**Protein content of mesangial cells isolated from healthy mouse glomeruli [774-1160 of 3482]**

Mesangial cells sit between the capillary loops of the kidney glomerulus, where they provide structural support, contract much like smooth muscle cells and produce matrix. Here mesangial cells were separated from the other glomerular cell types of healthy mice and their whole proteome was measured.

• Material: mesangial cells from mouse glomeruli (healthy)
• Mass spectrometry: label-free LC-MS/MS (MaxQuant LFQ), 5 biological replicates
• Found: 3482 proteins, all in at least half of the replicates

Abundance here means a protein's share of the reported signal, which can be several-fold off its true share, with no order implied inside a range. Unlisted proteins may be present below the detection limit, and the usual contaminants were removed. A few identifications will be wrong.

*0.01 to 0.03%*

• Acaa1a/Acaa1b
• Acly
• Aco1
• Acot2
• Acsf2
• Adam10
• Add2
• Afdn
• Ago2
• Agrn
• Aldh3a2
• Anp32b
• Anxa3
• Anxa7
• Arf4
• Arf6
• Arhgap35
• Arhgdib
• Arhgef12
• Arpc1a
• As3mt
• Asah1
• Atp5f1d
• Atp6v1a
• Baz1b
• Bcap31
• C1qbp
• C3
• Cavin1
• Cbr3
• Ccar1
• Ccar2
• Cd47
• Clic5
• Clip1
• Cndp2
• Col4a3
• Coro2b
• Cotl1
• Cox5a
• Cpne1
• Cpne3
• Cpt2
• Crk
• Cryl1
• Csde1
• Csk
• Csnk2a1
• Ctsb
• Ctsd
• Dag1
• Dbnl
• Dcps
• Ddah2
• Dlg1
• Dmd
• Dnaja1
• Dnaja2
• Dnajc13
• Dnm1l
• Dusp3
• Dync1i2
• Dync1li1
• Dynll2
• Ech1
• Eif3d
• Eif3i
• Eml2
• Eps15l1
• Ergic1
• Erlin2
• Esd
• Exoc3l2
• Ezr
• Fermt3
• Fkbp4
• Fubp1
• Fxr1
• G6pdx
• Glo1
• Gls
• Glyr1
• Gnai1
• Gnaq
• Gtf2i
• H2-D1
• H6pd
• Hba
• Hdac1
• Hdlbp
• Hmgn5
• Hnrnph3
• Hnrnpll
• Hsd17b11
• Hsd17b12
• Idh3g
• Inpp5b
• Itgav
• Jak1
• Jam3
• Khdrbs1
• Kirrel1
• Lamp1
• Lamp2
• Lman2
• Lrpap1
• Lrrc59
• M6pr
• Mapk3
• Mesd
• Mlec
• Mta2
• Myadm
• Myo5a
• Naxd
• Ndrg1
• Ndufa9
• Ndufs4
• Ndufv3
• Nipsnap2
• Nme3
• Nomo1
• Npepps
• Nphs2
• Nup155
• Nup205
• Nup93
• P2rx1
• Pak2
• Pakap
• Parp3
• Pcbp2
• Pcca
• Pcyox1
• Pfas
• Pfkm
• Pgm2
• Phldb2
• Pitpna
• Pla2g4a
• Podxl
• Polr2a
• Pon3
• Por
• Ppp2r2a
• Prdx6
• Prkar2a
• Prpf6
• Psma4
• Psma7
• Psmc3
• Psmc5
• Psmc6
• Psmd6
• Ptges3
• Ptms
• Pygb
• Rab6b
• Rab8a
• Rad21
• Rala
• Ralb
• Rap1b
• Rars1
• Rasgrp2
• Rbbp9
• Rbm14
• Rbm25
• Rbm39
• Rbm8a
• Rcc2
• Rcn2
• Rpl19
• Rpl24
• Rpl34
• Rplp2
• Rps12
• Rps26
• Rps27
• Sae1
• Sart3
• Sec23a
• Sec31a
• Sf3a3
• Shmt2
• Skp1
• Slc12a4
• Slc25a24
• Slc44a2
• Slc8a1
• Slfn5
• Slmap
• Smarca4
• Snrnp40
• Snx2
• Specc1
• Srsf6
• Ssrp1
• Stat1
• Stat3
• Strap
• Stx12
• Stxbp1
• Stxbp3
• Suclg2
• Supt16h
• Supt5h
• Sypl1
• Tcerg1
• Timm44
• Tm9sf2
• Tm9sf3
• Tmed9
• Tmx3
• Tomm70
• Tra2b
• Trap1
• Triobp
• Tsn
• Tubb2b
• Twf2
• Txnl1
• U2af1
• Ubr4
• Uqcrq
• Uso1
• Usp9x
• Vapa
• Vars1
• Vat1
• Vps29
• Wls
• Znf512

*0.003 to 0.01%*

• Abce1
• Abi1
• Acad8
• Actl6a
• Akr1b10
• Ap1b1
• Ap1m1
• Ap3b1
• Ap3d1
• Apex1
• Arpc3
• Arpc5l
• Asph
• Atp1b2
• Atp5if1
• Bcat2
• Bub3
• Cab39
• Caprin1
• Cdc5l
• Cds2
• Cep112
• Cep135
• Cfl2
• Ckap5
• Ckm
• Clint1
• Clip2
• Cnot1
• Cnpy2
• Csnk2b
• Ctbp2
• Ctcf
• Ctnnb1
• Ctsz
• Cycs
• Cyp4b1
• Ddx23
• Dhrs4
• Dnajb11
• Dnajc10
• Dnajc8
• Dock1
• Dtnb
• Edc4
• Eif3e
• Eif4h
• Eml1
• Endod1
• Entpd1
• Epn2
• Eps8
• Erap1
• Erc1
• Ero1a
• Esam
• Eva1b
• F11r
• Fam162a
• Fam98b
• Farsb
• Fbn1
• Fkbp5
• Fryl
• Gna13
• Golim4
• Gprin3
• Gpx4
• Hibch
• Hint1
• Hspa12b
• Impa1
• Inpp5a
• Irag1
• Khdrbs3
• Lin7c
• Lnpep
• Magoh/Magohb
• Map4k4
• Mapre1
• Mia3
• Mtarc2
• Naca
• Nap1l4
• Ndufa13
• Ndufs3
• Nsfl1c
• Nucks1
• Ostf1
• Parp1
• Pds5a
• Pdxk
• Pfkl
• Pitrm1
• Pml
• Pnn
• Ppp2cb
• Prkaa1
• Prkar1a
• Prmt1
• Prpf40a
• Psma3
• Psmc4
• Psmd12
• Psmd13
• Ptbp3
• Ptpn11
• Puf60
• Rab18
• Rab21
• Rab35
• Rab5b
• Rbbp7
• Rhot1
• Rpl36a
• Rpl37a
• Rps10
• Sarnp
• Sbds
• Sec24c
• Sec63
• Sh3bgrl
• Sh3glb2
• Slc25a20
• Slc9a1
• Slco2a1
• Smchd1
• Snrpa
• Snrpa1
• Snx9
• Spag9
• Specc1l
• Spr
• Srp72
• Srsf5
• Stag1
• Stim1
• Strn3
• Sub1
• Synpo
• Tcof1
• Thop1
• Tmed2
• Tmt1a
• Tnpo1
• Tpt1
• Trim25
• U2surp
• Ugp2
• Usp7
• Vapb
• Vps26b
• Wars1
• Wasf2